**3-hydroxyisobutyrate dehydrogenase, mitochondrial (HIBADH) in Bos taurus**

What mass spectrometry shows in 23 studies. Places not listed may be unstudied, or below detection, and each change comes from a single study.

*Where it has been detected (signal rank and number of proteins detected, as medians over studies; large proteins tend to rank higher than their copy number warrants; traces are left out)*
• 4-6 cell embryo	rank 95 of 1600 (1 study)
• liver	rank 69 of 720 (1 study)
• 8-12 cell embryo	rank 120 of 1600 (1 study)
• sperm	rank 130 of 1700 (3 studies, 120 to 160)
• embryo	rank 150 of 1700 (1 study)
• rumen wall	rank 150 of 560 (1 study)
• kidney	rank 480 of 5200 (1 study)
• blastocyst	rank 350 of 2200 (2 studies, 220 to 480)
• oocytes	rank 240 of 700 (2 studies, 210 to 270)
• cumulus cells	rank 470 of 2100 (1 study)
• submandibular gland	rank 580 of 3100 (1 study)
• granulosa cells	rank 740 of 4100 (1 study)
• testis	rank 920 of 4400 (1 study)
• arcuate nucleus	rank 1100 of 4300 (1 study)
• anterior pituitary	rank 1100 of 3800 (1 study)
• myoblasts	rank 1300 of 4800 (1 study)
• rumen epithelium	rank 1100 of 3000 (1 study)
• soft palate epithelial cells (Bos taurus with Foot-and-mouth disease virus)	rank 1000 of 2400 (1 study)
• corpus luteum	rank 880 of 1700 (1 study)
• cerebral cortex	rank 840 of 1200 (1 study)
• milk somatic cells	rank 1000 of 1500 (1 study)

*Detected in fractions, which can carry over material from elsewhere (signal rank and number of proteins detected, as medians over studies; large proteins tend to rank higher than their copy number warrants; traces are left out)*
• heart, mitochondria	rank 150 of 3500 (1 study)

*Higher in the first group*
• corpus luteum of German Fleckvieh dairy cows; estrous cycle day 8-12 vs day 5-7: 2-fold (n=8)
• corpus luteum of German Fleckvieh dairy cows; pregnancy month >7 vs month 1-2: 3-fold (n=8)